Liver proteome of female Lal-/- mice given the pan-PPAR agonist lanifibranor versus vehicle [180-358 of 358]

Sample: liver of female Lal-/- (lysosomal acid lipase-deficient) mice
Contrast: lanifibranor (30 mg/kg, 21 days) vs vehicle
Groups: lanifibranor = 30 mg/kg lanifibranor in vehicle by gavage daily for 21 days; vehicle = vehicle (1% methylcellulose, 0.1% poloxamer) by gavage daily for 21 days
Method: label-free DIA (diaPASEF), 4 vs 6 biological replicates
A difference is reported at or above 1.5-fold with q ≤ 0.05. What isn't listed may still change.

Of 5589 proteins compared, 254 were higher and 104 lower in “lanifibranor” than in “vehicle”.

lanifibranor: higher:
gene	protein	fold change	consistent replicates
Ldlr	Low-density lipoprotein receptor	2.6x	4/4
Ppcs	Phosphopantothenate--cysteine ligase	2.6x	4/4
Hmgcs1	Hydroxymethylglutaryl-CoA synthase, cytoplasmic	2.6x	4/4
Tmt1b	Thiol S-methyltransferase TMT1B	2.6x	4/4
Ndufa2	NADH dehydrogenase [ubiquinone] 1 alpha subcomplex subunit 2	2.6x	4/4
Pctp	Phosphatidylcholine transfer protein	2.5x	4/4
Abcd2	ATP-binding cassette sub-family D member 2	2.5x	4/4
Urah	5-hydroxyisourate hydrolase	2.5x	4/4
Abcb8	Mitochondrial potassium channel ATP-binding subunit	2.5x	4/4
Tysnd1	Peroxisomal leader peptide-processing protease	2.5x	4/4
Blm	RecQ-like DNA helicase BLM	2.5x	4/4
Cpox	Oxygen-dependent coproporphyrinogen-III oxidase, mitochondrial	2.5x	4/4
Agpat3	1-acyl-sn-glycerol-3-phosphate acyltransferase gamma	2.5x	4/4
Cyp2j5	Cytochrome P450 2J5	2.4x	4/4
Acacb	Acetyl-CoA carboxylase 2	2.4x	4/4
Nsdhl	Sterol-4-alpha-carboxylate 3-dehydrogenase, decarboxylating	2.4x	4/4
Etfdh	Electron transfer flavoprotein-ubiquinone oxidoreductase, mitochondrial	2.4x	4/4
Mlycd	Malonyl-CoA decarboxylase, mitochondrial	2.4x	4/4
Sgk2	Serine/threonine-protein kinase Sgk2	2.4x	4/4
Aass	Alpha-aminoadipic semialdehyde synthase, mitochondrial	2.4x	4/4
Lss	Lanosterol synthase	2.4x	4/4
Decr1	2,4-dienoyl-CoA reductase [(3E)-enoyl-CoA-producing], mitochondrial	2.4x	4/4
Acadvl	Very long-chain specific acyl-CoA dehydrogenase, mitochondrial	2.4x	4/4
Phospho1	Phosphoethanolamine/phosphocholine phosphatase	2.4x	4/4
Sigirr	Single Ig IL-1-related receptor	2.3x	4/4
Ugt3a2	UDP-glucuronosyltransferase 3A2	2.3x	4/4
Gale	UDP-glucose 4-epimerase	2.3x	4/4
Cpt1a	Carnitine O-palmitoyltransferase 1, liver isoform	2.3x	4/4
Pex6	Peroxisomal ATPase PEX6	2.3x	4/4
Pex3	Peroxisomal biogenesis factor 3	2.3x	4/4
Slc25a42	Mitochondrial coenzyme A transporter SLC25A42	2.3x	4/4
Cyp2d9	Cytochrome P450 2D9	2.3x	4/4
Lpcat3	Lysophospholipid acyltransferase 5	2.3x	4/4
Acadm	Medium-chain specific acyl-CoA dehydrogenase, mitochondrial	2.3x	4/4
Hadhb	Trifunctional enzyme subunit beta, mitochondrial	2.3x	4/4
Ndufb6	NADH dehydrogenase [ubiquinone] 1 beta subcomplex subunit 6	2.2x	4/4
Acox2	Peroxisomal acyl-coenzyme A oxidase 2	2.2x	4/4
Coasy	Bifunctional coenzyme A synthase	2.2x	4/4
Oxa1l	Mitochondrial inner membrane protein OXA1L	2.2x	4/4
Fdft1	Squalene synthase	2.2x	4/4
Acsf2	Medium-chain acyl-CoA ligase ACSF2, mitochondrial	2.2x	4/4
Mgst1	Microsomal glutathione S-transferase 1	2.2x	4/4
Dhrs4	Dehydrogenase/reductase SDR family member 4	2.2x	4/4
Chp1	Calcineurin B homologous protein 1	2.2x	4/4
Sqle	Squalene monooxygenase	2.2x	4/4
Acot8	Acyl-coenzyme A thioesterase 8	2.2x	4/4
Pla2g6	85/88 kDa calcium-independent phospholipase A2	2.2x	4/4
Tmem109	Voltage-gated monoatomic cation channel TMEM109	2.2x	4/4
Nat8f2	N-acetyltransferase family 8 member 2	2.2x	4/4
Psmb5	Proteasome subunit beta type-5	2.2x	4/4
Hadha	Trifunctional enzyme subunit alpha, mitochondrial	2.2x	4/4
Acadl	Long-chain specific acyl-CoA dehydrogenase, mitochondrial	2.2x	4/4
Ech1	Delta(3,5)-Delta(2,4)-dienoyl-CoA isomerase, mitochondrial	2.2x	4/4
Pex13	Peroxisomal membrane protein PEX13	2.1x	4/4
Ttpa	Alpha-tocopherol transfer protein	2.1x	4/4
Rdh7	Retinol dehydrogenase 7	2.1x	4/4
Pex39	Peroxisomal biogenesis factor 39	2.1x	4/4
Cat	Catalase	2.1x	4/4
Cmbl	Carboxymethylenebutenolidase homolog	2.1x	4/4
Map3k3	Mitogen-activated protein kinase kinase kinase 3	2.1x	4/4
Abcc2	ATP-binding cassette sub-family C member 2	2.1x	4/4
Ghitm	Growth hormone-inducible transmembrane protein	2.1x	4/4
Lman2l	VIP36-like protein	2.1x	4/4
Ormdl3	ORM1-like protein 3	2.1x	4/4
St3gal5	Lactosylceramide alpha-2,3-sialyltransferase	2x	4/4
Phb2	Prohibitin-2	2x	4/4
Oplah	5-oxoprolinase	2x	4/4
Fmo4	Dimethylaniline monooxygenase [N-oxide-forming] 4	2x	4/4
Tstd3	Thiosulfate sulfurtransferase/rhodanese-like domain-containing protein 3	2x	4/4
Prxl2a	Peroxiredoxin-like 2A	2x	4/4
Acaca	Acetyl-CoA carboxylase 1	2x	4/4
Bcl2l13	Bcl-2-like protein 13	2x	4/4
Cyb5a	Cytochrome b5	2x	4/4
Mrps15	Small ribosomal subunit protein uS15m	2x	4/4
Tmem11	Transmembrane protein 11, mitochondrial	2x	4/4
Idi1	Isopentenyl-diphosphate Delta-isomerase 1	2x	4/4
Ermp1	Endoplasmic reticulum metallopeptidase 1	2x	4/4
Mtch2	Mitochondrial carrier homolog 2	2x	4/4
Abcg2	Broad substrate specificity ATP-binding cassette transporter ABCG2	2x	4/4
Rcl1	RNA 3'-terminal phosphate cyclase-like protein	2x	4/4
Ndufb8	NADH dehydrogenase [ubiquinone] 1 beta subcomplex subunit 8, mitochondrial	2x	4/4
Mttp	Microsomal triglyceride transfer protein large subunit	2x	4/4
Acat1	Acetyl-CoA acetyltransferase, mitochondrial	2x	4/4
Aacs	Acetoacetyl-CoA synthetase	2x	4/4
Tor2a	Torsin-2A	2x	4/4
Cyp3a13	Cytochrome P450 3A13	2x	4/4
Gltpd2	Glycolipid transfer protein domain-containing protein 2	1.9x	4/4
Ces1d	Carboxylesterase 1D	1.9x	4/4
Hsd17b13	17-beta-hydroxysteroid dehydrogenase 13	1.9x	4/4
Dbi	Acyl-CoA-binding protein	1.9x	4/4
Cltb	Clathrin light chain B	1.9x	4/4
Mtco2	Cytochrome c oxidase subunit 2	1.9x	4/4
Abcb4	Phosphatidylcholine translocator ABCB4	1.9x	4/4
Kdsr	3-ketodihydrosphingosine reductase	1.9x	4/4
Acsl3	Fatty acid CoA ligase Acsl3	1.9x	4/4
Dcakd	Dephospho-CoA kinase domain-containing protein	1.9x	4/4
Gpd1	Glycerol-3-phosphate dehydrogenase [NAD(+)], cytoplasmic	1.9x	4/4
Gk	Glycerol kinase	1.9x	4/4
Pex1	Peroxisomal ATPase PEX1	1.9x	4/4
Mvd	Diphosphomevalonate decarboxylase	1.9x	4/4
Dhrs7b	Dehydrogenase/reductase SDR family member 7B	1.9x	4/4
Ociad1	OCIA domain-containing protein 1	1.9x	4/4
Sdr39u1	Epimerase family protein SDR39U1	1.9x	4/4
Nadsyn1	Glutamine-dependent NAD(+) synthetase	1.8x	4/4
Ndufb7	NADH dehydrogenase [ubiquinone] 1 beta subcomplex subunit 7	1.8x	4/4
Csad	Cysteine sulfinic acid decarboxylase	1.8x	4/4
Tecr	Very-long-chain enoyl-CoA reductase	1.8x	4/4
Atp5po	ATP synthase peripheral stalk subunit OSCP, mitochondrial	1.8x	4/4
Pc	Pyruvate carboxylase, mitochondrial	1.8x	4/4
Nudt12	NAD-capped RNA hydrolase NUDT12	1.8x	4/4
Pfkfb1	6-phosphofructo-2-kinase/fructose-2,6-bisphosphatase 1	1.8x	4/4
Mix23	Protein MIX23	1.8x	4/4
Scp2	Sterol carrier protein 2	1.8x	4/4
Cluh	Clustered mitochondria protein homolog	1.8x	4/4
Hsd17b12	Very-long-chain 3-oxoacyl-CoA reductase	1.8x	4/4
Xylb	Xylulose kinase	1.8x	4/4
Cox7a2	Cytochrome c oxidase subunit 7A2, mitochondrial	1.8x	4/4
Acads	Short-chain specific acyl-CoA dehydrogenase, mitochondrial	1.8x	4/4
Phb1	Prohibitin 1	1.8x	4/4
Apmap	Adipocyte plasma membrane-associated protein	1.8x	4/4
Bsg	Basigin	1.8x	4/4
Grhpr	Glyoxylate reductase/hydroxypyruvate reductase	1.8x	4/4
Pnpla8	Calcium-independent phospholipase A2-gamma	1.7x	4/4
Cbr4	3-oxoacyl-[acyl-carrier-protein] reductase	1.7x	4/4
Epm2aip1	EPM2A-interacting protein 1	1.7x	4/4
Lpgat1	Acyl-CoA:lysophosphatidylglycerol acyltransferase 1	1.7x	4/4
Sdr42e1	Short-chain dehydrogenase/reductase family 42E member 1	1.7x	4/4
Aifm2	Ferroptosis suppressor protein 1	1.7x	4/4
Hsd17b2	Estradiol 17-beta-dehydrogenase 2	1.7x	4/4
Cox5a	Cytochrome c oxidase subunit 5A, mitochondrial	1.7x	4/4
Atp9b	Probable phospholipid-transporting ATPase IIB	1.7x	4/4
Timm13	Mitochondrial import inner membrane translocase subunit Tim13	1.7x	4/4
Dnajb7	DnaJ homolog subfamily B member 7	1.7x	4/4
Magt1	Dolichyl-diphosphooligosaccharide--protein glycosyltransferase subunit MAGT1	1.7x	4/4
Tmem120a	Transmembrane protein 120A	1.7x	4/4
Dr1	Protein Dr1	1.7x	4/4
Pttg1ip	Pituitary tumor-transforming gene 1 protein-interacting protein	1.7x	4/4
Mrpl28	Large ribosomal subunit protein bL28m	1.7x	4/4
Pex14	Peroxisomal membrane protein PEX14	1.7x	4/4
Acly	ATP-citrate synthase	1.7x	4/4
Htatip2	Protein HTATIP2	1.7x	4/4
Smap1	Stromal membrane-associated protein 1	1.7x	4/4
Ei24	Etoposide-induced protein 2.4	1.7x	4/4
Rps26	Small ribosomal subunit protein eS26	1.6x	4/4
Faf2	FAS-associated factor 2	1.6x	4/4
Pgrmc2	Membrane-associated progesterone receptor component 2	1.6x	4/4
Sod1	Superoxide dismutase [Cu-Zn]	1.6x	4/4
Pusl1	tRNA pseudouridine synthase-like 1	1.6x	4/4
Gpd2	Glycerol-3-phosphate dehydrogenase, mitochondrial	1.6x	4/4
Fbl	rRNA 2'-O-methyltransferase fibrillarin	1.6x	4/4
Aldh9a1	4-trimethylaminobutyraldehyde dehydrogenase	1.6x	4/4
Sts	Steryl-sulfatase	1.6x	4/4
Clybl	Citramalyl-CoA lyase, mitochondrial	1.6x	4/4
Fbxo6	F-box only protein 6	1.6x	4/4
Iba57	Iron-sulfur cluster assembly factor IBA57, mitochondrial	1.6x	4/4
Eif2b4	Translation initiation factor eIF2B subunit delta	1.6x	4/4
Slc16a1	Monocarboxylate transporter 1	1.6x	4/4
Rpl36	Large ribosomal subunit protein eL36	1.6x	4/4
Slc27a4	Long-chain fatty acid transport protein 4	1.5x	4/4
Timm10	Mitochondrial import inner membrane translocase subunit Tim10	1.5x	4/4
Pmpca	Mitochondrial-processing peptidase subunit alpha	1.5x	4/4
Coa3	Cytochrome c oxidase assembly factor 3 homolog, mitochondrial	1.5x	4/4
Synj2bp	Synaptojanin-2-binding protein	1.5x	4/4
Cpd	Carboxypeptidase D	1.5x	4/4

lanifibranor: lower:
gene	protein name	fold change	consistent replicates
Rab7b	Ras-related protein Rab-7b	1.6x	4/4
Prex1	Phosphatidylinositol 3,4,5-trisphosphate-dependent Rac exchanger 1 protein	1.6x	4/4
Gls	Glutaminase kidney isoform, mitochondrial	1.6x	4/4
Acbd3	Golgi resident protein GCP60	1.6x	4/4
Gmds	GDP-mannose 4,6 dehydratase	1.6x	4/4
Galnt7	N-acetylgalactosaminyltransferase 7	1.5x	4/4
Swap70	Switch-associated protein 70	1.5x	4/4
Prkcd	Protein kinase C delta type	1.5x	4/4
Dpysl2	Dihydropyrimidinase-related protein 2	1.5x	4/4
Mylk	Myosin light chain kinase, smooth muscle	1.5x	4/4
Bax	Apoptosis regulator BAX	1.5x	4/4
Atp6v1e1	V-type proton ATPase subunit E 1	1.5x	4/4
Rheb	GTP-binding protein Rheb	1.5x	4/4
Hyou1	Hypoxia up-regulated protein 1	1.5x	4/4
Aldoa	Fructose-bisphosphate aldolase A	1.5x	4/4